## MRPS36 (28S ribosomal protein S36, mitochondrial) in Homo sapiens

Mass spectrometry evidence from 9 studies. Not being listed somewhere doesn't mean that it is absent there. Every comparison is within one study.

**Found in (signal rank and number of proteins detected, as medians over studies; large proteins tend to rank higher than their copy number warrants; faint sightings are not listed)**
HCA2 fibroblasts  #1200 of 2000 (1 study)
HGEK-16 gingival keratinocytes  #1600 of 3100 (1 study)
HGEK-16 gingival keratinocytes (Homo sapiens with Aggregatibacter aphrophilus)  #1800 of 3300 (1 study)
HGEK-16 gingival keratinocytes (Homo sapiens with Aggregatibacter actinomycetemcomitans)  #1800 of 3300 (1 study)
HGEK-16 gingival keratinocytes (Homo sapiens with Aggregatibacter aphrophilus with Aggregatibacter actinomycetemcomitans)  #1900 of 3300 (1 study)
brain microvascular endothelial cells  #2800 of 5100 (2 studies, 2300 to 3400)
K562 cells  #4100 of 8100 (1 study)
NALM-6 cells  #4800 of 8100 (1 study)

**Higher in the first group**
proliferative early-passage human IMR90 lung fibroblasts; Inflachromene (5 days) vs untreated: 2.3-fold (n=3)
pancreatic cells differentiated in vitro from human embryonic stem cell line HUES8; day 59 duct-like organoids vs day 13 pancreatic progenitors: 1.4-fold (n=3)
human SH-SY5Y neuroblastoma cells; FT671 vs DMSO, undifferentiated: 26-fold (n=3)

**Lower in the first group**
detergent-insoluble fraction of dorsolateral prefrontal cortex from human post-mortem brain; Alzheimer's disease vs healthy control: 2-fold (n=12)